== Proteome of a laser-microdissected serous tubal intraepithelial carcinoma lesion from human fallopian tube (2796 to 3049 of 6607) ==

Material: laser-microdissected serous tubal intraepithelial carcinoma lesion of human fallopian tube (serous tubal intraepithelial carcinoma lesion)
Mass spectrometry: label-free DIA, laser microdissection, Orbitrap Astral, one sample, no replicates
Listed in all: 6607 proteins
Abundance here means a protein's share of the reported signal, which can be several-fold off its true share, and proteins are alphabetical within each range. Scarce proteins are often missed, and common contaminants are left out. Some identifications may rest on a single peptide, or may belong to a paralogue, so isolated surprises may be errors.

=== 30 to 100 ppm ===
ABC-type organic anion transporter ABCA8 (ABCA8); ATP-binding cassette sub-family B member 10, mitochondrial (ABCB10); Phosphatidylserine lipase ABHD16A (ABHD16A); Lysosomal acid phosphatase (ACP2); Adipogenesis regulatory factor (ADIRF); 2-aminoethanethiol dioxygenase (ADO); AFG1-like ATPase (AFG1L); N(4)-(beta-N-acetylglucosaminyl)-L-asparaginase (AGA); Arf-GAP domain and FG repeat-containing protein 1 (AGFG1); Protein argonaute-3 (AGO3); Axin interactor, dorsalization-associated protein (AIDA); Delta-aminolevulinic acid dehydratase (ALAD); GDP-Man:Man(3)GlcNAc(2)-PP-Dol alpha-1,2-mannosyltransferase (ALG11); Ankyrin repeat and SAM domain-containing protein 6 (ANKS6); Beta-2-glycoprotein 1 (APOH); ADP-ribosylation factor 5 (ARF5); Arfaptin-1 (ARFIP1); Arfaptin-2 (ARFIP2); Rho GTPase-activating protein 18 (ARHGAP18); E3 ubiquitin-protein ligase ARIH1 (ARIH1); Asparagine synthetase [glutamine-hydrolyzing] (ASNS); Ubiquitin-like-conjugating enzyme ATG3 (ATG3); V-type proton ATPase subunit G 1 (ATP6V1G1); Ataxin-10 (ATXN10); BAR/IMD domain-containing adapter protein 2-like 1 (BAIAP2L1); Branched-chain-amino-acid aminotransferase, cytosolic (BCAT1); Dehydrogenase/reductase SDR family member 6 (BDH2); Caspase-8 (CASP8).
PAT complex subunit CCDC47 (CCDC47); CD109 antigen (CD109); Leukocyte surface antigen CD47 (CD47); Cell division cycle protein 16 homolog (CDC16); Cyclin-dependent kinase inhibitor 1B (CDKN1B); CCAAT/enhancer-binding protein delta (CEBPD); Chromodomain-helicase-DNA-binding protein 1-like (CHD1L); Chloride intracellular channel protein 6 (CLIC6); Putative lipid scramblase CLPTM1 (CLPTM1); CKLF-like MARVEL transmembrane domain-containing protein 6 (CMTM6); Metal transporter CNNM3 (CNNM3); COP9 signalosome complex subunit 3 (COPS3); COP9 signalosome complex subunit 5 (COPS5); Atypical kinase COQ8A, mitochondrial (COQ8A); Ubiquinone biosynthesis protein COQ9, mitochondrial (COQ9); Carboxypeptidase D (CPD); Adapter molecule crk (CRK); Cold shock domain-containing protein E1 (CSDE1); Casein kinase II subunit alpha' (CSNK2A2); Spliceosome-associated protein CWC15 homolog (CWC15); Uncharacterized protein CXorf38 (CXorf38); CXXC-type zinc finger protein 1 (CXXC1); Drebrin (DBN1); DDB1- and CUL4-associated factor 12-like protein 1 (DCAF12L1); DDB1- and CUL4-associated factor 13 (DCAF13); Dynactin subunit 4 (DCTN4); DENN domain-containing protein 2D (DENND2D); Density-regulated protein (DENR).
DNA fragmentation factor subunit beta (DFFB); Dehydrogenase/reductase SDR family member 1 (DHRS1); Dehydrogenase/reductase SDR family member 7 (DHRS7); Disks large homolog 5 (DLG5); DnaJ homolog subfamily A member 2 (DNAJA2); DnaJ homolog subfamily C member 2 (DNAJC2); Cytoplasmic dynein 2 heavy chain 1 (DYNC2H1); Dynein light chain 1, cytoplasmic (DYNLL1); Dual specificity tyrosine-phosphorylation-regulated kinase 1A (DYRK1A); Enoyl-CoA delta isomerase 2 (ECI2); Early endosome antigen 1 (EEA1); Selenocysteine-specific elongation factor (EEFSEC); Epidermal growth factor receptor (EGFR); Echinoderm microtubule-associated protein-like 3 (EML3); Homeobox protein EMX2 (EMX2); Epidermal growth factor receptor substrate 15-like 1 (EPS15L1); General transcription and DNA repair factor IIH helicase subunit XPD (ERCC2); Exocyst complex component 1 (EXOC1); Exocyst complex component 8 (EXOC8); Exosome complex component RRP45 (EXOSC9); Protein FAM50A (FAM50A); Fibrinogen alpha chain (FGA); FHF complex subunit HOOK interacting protein 2A (FHIP2A); Formin-binding protein 1 (FNBP1); Formin-binding protein 1-like (FNBP1L); Protein farnesyltransferase/geranylgeranyltransferase type-1 subunit alpha (FNTA); Plasma alpha-L-fucosidase (FUCA2); RNA-binding protein FUS (FUS).
Polypeptide N-acetylgalactosaminyltransferase 3 (GALNT3); N-acetylgalactosaminyltransferase 7 (GALNT7); Glutamyl-tRNA(Gln) amidotransferase subunit B, mitochondrial (GATB); Glutamyl-tRNA(Gln) amidotransferase subunit C, mitochondrial (GATC); Golgi-specific brefeldin A-resistance guanine nucleotide exchange factor 1 (GBF1); GRIP and coiled-coil domain-containing protein 1 (GCC1); Gamma-glutamyl hydrolase (GGH); GH3 domain-containing protein (GHDC); ARF GTPase-activating protein GIT1 (GIT1); Mannose-1-phosphate guanylyltransferase regulatory subunit alpha (GMPPA); Glucosamine 6-phosphate N-acetyltransferase (GNPNAT1); Golgin subfamily A member 5 (GOLGA5); Golgin subfamily A member 7 (GOLGA7); Transmembrane glycoprotein NMB (GPNMB); Grainyhead-like protein 2 homolog (GRHL2); HBS1-like protein (HBS1L); E3 ubiquitin-protein ligase HECTD1 (HECTD1); Protein HID1 (HID1); Homeobox protein Hox-D8 (HOXD8); Heat shock protein beta-6 (HSPB6); Hsp70-binding protein 1 (HSPBP1); Isocitrate dehydrogenase [NAD] subunit beta, mitochondrial (IDH3B); Antiviral innate immune response effector IFIT1 (IFIT1); NF-kappa-B essential modulator (IKBKG); U3 small nucleolar ribonucleoprotein protein IMP4 (IMP4); Integrator complex subunit 5 (INTS5); Integrator complex subunit 6 (INTS6); Interferon regulatory factor 3 (IRF3).
Jupiter microtubule associated homolog 1 (JPT1); Transcription factor JunD (JUND); KN motif and ankyrin repeat domain-containing protein 2 (KANK2); 3-ketodihydrosphingosine reductase (KDSR); Protein KRI1 homolog (KRI1); Leucine carboxyl methyltransferase 1 (LCMT1); Lipid droplet-associated hydrolase (LDAH); DNA ligase 1 (LIG1); LIM domain and actin-binding protein 1 (LIMA1); Leucine-rich alpha-2-glycoprotein (LRG1); Protein LSM14 homolog A (LSM14A); Dual specificity mitogen-activated protein kinase kinase 6 (MAP2K6); Methyl-CpG-binding domain protein 2 (MBD2); Mini-chromosome maintenance complex-binding protein (MCMBP); Histone-lysine N-methyltransferase MECOM (MECOM); Mediator of RNA polymerase II transcription subunit 16 (MED16); Homeobox protein Meis1 (MEIS1); eEF1A lysine and N-terminal methyltransferase (METTL13); Mitofusin-1 (MFN1); [F-actin]-monooxygenase MICAL3 (MICAL3); MMS19 nucleotide excision repair protein homolog (MMS19); Maestro heat-like repeat-containing protein family member 1 (MROH1); Large ribosomal subunit protein uL16m (MRPL16); Large ribosomal subunit protein uL2m (MRPL2); Large ribosomal subunit protein bL20m (MRPL20); Large ribosomal subunit protein mL62 (MRPL58); Small ribosomal subunit protein mS27 (MRPS27); Large ribosomal subunit protein mL65 (MRPS30).
Small ribosomal subunit protein bS6m (MRPS6); Metastasis-associated protein MTA3 (MTA3); Myotubularin (MTM1); Serine/threonine-protein kinase mTOR (MTOR); Poly(A) RNA polymerase, mitochondrial (MTPAP); Unconventional myosin-Ie (MYO1E); N-acylethanolamine-hydrolyzing acid amidase (NAAA); NGFI-A-binding protein 2 (NAB2); NAD kinase 2, mitochondrial (NADK2); Protein NDRG2 (NDRG2); NADH dehydrogenase [ubiquinone] 1 alpha subcomplex assembly factor 3 (NDUFAF3); Serine/threonine-protein kinase Nek7 (NEK7); NF-kappa-B inhibitor-interacting Ras-like protein 2 (NKIRAS2); 60S ribosomal export protein NMD3 (NMD3); Nucleoside diphosphate kinase 6 (NME6); Nicotinamide/nicotinic acid mononucleotide adenylyltransferase 3 (NMNAT3); Nucleolar protein 8 (NOL8); BOS complex subunit NOMO1 (NOMO1); Nucleolar protein 9 (NOP9); ORM1-like protein 3 (ORMDL3/ORMDL1); Protein kinase C and casein kinase substrate in neurons protein 2 (PACSIN2); 4'-phosphopantetheine phosphatase (PANK4); Protein mono-ADP-ribosyltransferase PARP4 (PARP4); Protein mono-ADP-ribosyltransferase PARP9 (PARP9); Pyridoxal-dependent decarboxylase domain-containing protein 1 (PDXDC1); Chronophin (PDXP); Histone lysine demethylase PHF8 (PHF8); 1-phosphatidylinositol 4,5-bisphosphate phosphodiesterase beta-4 (PLCB4).
Purine nucleoside phosphorylase (PNP); Liprin-beta-2 (PPFIBP2); Periphilin-1 (PPHLN1); Protein phosphatase 1B (PPM1B); Protoporphyrinogen oxidase (PPOX); Serine/threonine-protein phosphatase 2A 55 kDa regulatory subunit B delta isoform (PPP2R2D); Serine/threonine-protein phosphatase 2A 56 kDa regulatory subunit alpha isoform (PPP2R5A); 26S proteasome non-ATPase regulatory subunit 10 (PSMD10); PSME3-interacting protein (PSME3IP1); Prostaglandin reductase 1 (PTGR1); Receptor-type tyrosine-protein phosphatase mu (PTPRM); Queuosine 5'-phosphate N-glycosylase/hydrolase (QNG1); Rab GTPase-activating protein 1 (RABGAP1); Ral GTPase-activating protein subunit alpha-2 (RALGAPA2); Ras association domain-containing protein 2 (RASSF2); E3 ubiquitin-protein ligase RBBP6 (RBBP6); RNA-binding protein with multiple splicing (RBPMS); Reticulophagy regulator 2 (RETREG2); RNA exonuclease 4 (REXO4); Man(5)GlcNAc(2)-PP-dolichol translocation protein RFT1 (RFT1); Receptor-interacting serine/threonine-protein kinase 2 (RIPK2); Oxygen-regulated protein 1 (RP1); Ribonuclease P protein subunit p25 (RPP25); Ribosomal protein S6 kinase alpha-3 (RPS6KA3); Ribonucleoside-diphosphate reductase subunit M2 B (RRM2B); Sterile alpha motif domain-containing protein 9-like (SAMD9L); N-terminal kinase-like protein (SCYL1); SEC14-like protein 2 (SEC14L2).
Sentrin-specific protease 1 (SENP1); Sentrin-specific protease 3 (SENP3); Selenide, water dikinase 2 (SEPHS2); Neuronal-specific septin-3 (SEPTIN3); Alpha-1-antichymotrypsin (SERPINA3); Leucine-rich repeat protein SHOC-2 (SHOC2); Superkiller complex protein 2 (SKIC2); Superkiller complex protein 3 (SKIC3); SLAIN motif-containing protein 2 (SLAIN2); Zinc transporter ZIP10 (SLC39A10); Choline transporter-like protein 1 (SLC44A1); Kanadaptin (SLC4A1AP); Structural maintenance of chromosomes protein 2 (SMC2); Small integral membrane protein 20 (SMIM20); Vacuolar-sorting protein SNF8 (SNF8); Spermatogenesis-associated protein 20 (SPATA20); Kunitz-type protease inhibitor 1 (SPINT1); S1 RNA-binding domain-containing protein 1 (SRBD1); Signal transducer and activator of transcription 2 (STAT2); Serine/threonine-protein kinase 4 (STK4); Succinate--CoA ligase [ADP-forming] subunit beta, mitochondrial (SUCLA2); TAF6-like RNA polymerase II p300/CBP-associated factor-associated factor 65 kDa subunit 6L (TAF6L); TBC1 domain family member 4 (TBC1D4); FAST kinase domain-containing protein 4 (TBRG4); Transcriptional enhancer factor TEF-1 (TEAD1); Thy-1 membrane glycoprotein (THY1); Talin-2 (TLN2); Transmembrane 9 superfamily member 3 (TM9SF3).
Transmembrane 9 superfamily member 4 (TM9SF4); Porimin (TMEM123); Transmembrane protein 205 (TMEM205); Transmembrane protein 231 (TMEM231); Target of EGR1 protein 1 (TOE1); TOX high mobility group box family member 4 (TOX4); E3 ubiquitin ligase TRAF3IP2 (TRAF3IP2); E3 ubiquitin-protein ligase TRIM4 (TRIM4); E3 ubiquitin-protein ligase TRIM56 (TRIM56); Translin-associated protein X (TSNAX); Tetratricopeptide repeat protein 39B (TTC39B); Ubiquitin-like modifier-activating enzyme 6 (UBA6); Ubiquitin-like modifier-activating enzyme 7 (UBA7); Ubiquitin conjugation factor E4 A (UBE4A); UBX domain-containing protein 4 (UBXN4); Ubiquitin carboxyl-terminal hydrolase 28 (USP28); Ubiquitin carboxyl-terminal hydrolase 47 (USP47); Ubiquitin carboxyl-terminal hydrolase 48 (USP48); Protein virilizer homolog (VIRMA); Intermembrane lipid transfer protein VPS13A (VPS13A); VPS35 endosomal protein-sorting factor-like (VPS35L); Vacuolar protein sorting-associated protein 52 homolog (VPS52); Tryptophan--tRNA ligase, cytoplasmic (WARS1); Tryptophan--tRNA ligase, mitochondrial (WARS2); WD repeat-containing protein 75 (WDR75); WD repeat-containing protein 81 (WDR81); Zinc finger CCCH domain-containing protein 13 (ZC3H13); Zinc finger protein-like 1 (ZFPL1).
Zinc finger protein 524 (ZNF524); Zinc finger protein ZPR1 (ZPR1).